**ArsC family reductase (PA3664), Pseudomonas aeruginosa**

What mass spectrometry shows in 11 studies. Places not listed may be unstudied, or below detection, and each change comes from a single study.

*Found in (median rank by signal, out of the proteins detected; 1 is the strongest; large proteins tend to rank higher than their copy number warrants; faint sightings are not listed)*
• cultured cells (Pseudomonas aeruginosa with Pseudomonas phage phiKZ): rank 580 of 3300 (1 study)
• cultured cells: rank 1000 of 3100 (8 studies, middle half 820 to 1200)
• intracellular in epithelial cells (Pseudomonas aeruginosa with Homo sapiens): rank 2100 of 4200 (1 study)
• cultured cells (Pseudomonas aeruginosa with Pseudomonas phage WCHPA-P1): rank 2300 of 3400 (1 study)

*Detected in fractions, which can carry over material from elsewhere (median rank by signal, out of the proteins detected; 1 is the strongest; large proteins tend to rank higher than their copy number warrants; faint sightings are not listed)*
• cultured cells, soluble fraction: rank 330 of 2200 (1 study)

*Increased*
• hydrogen peroxide (2 h) vs untreated 2 h control, in Pseudomonas aeruginosa clinical isolate LESB58 grown in cation-adjusted Mueller-Hinton broth: 2.1x (n=4)

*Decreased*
• carbenicillin (4 h) vs untreated 4 h control, in Pseudomonas aeruginosa clinical isolate LESB58 grown in cation-adjusted Mueller-Hinton broth: 1.5x (n=4)

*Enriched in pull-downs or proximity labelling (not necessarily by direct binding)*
• heme probe IW39 vs DMSO, cells grown in LB medium, in probe-labelled, biotin-enriched proteins from Pseudomonas aeruginosa PAO1 cells: 2.6x (n=4)
• heme probe IW39 vs DMSO, cells grown in minimal medium, in probe-labelled, biotin-enriched proteins from Pseudomonas aeruginosa PAO1 cells: 3.6x (n=4)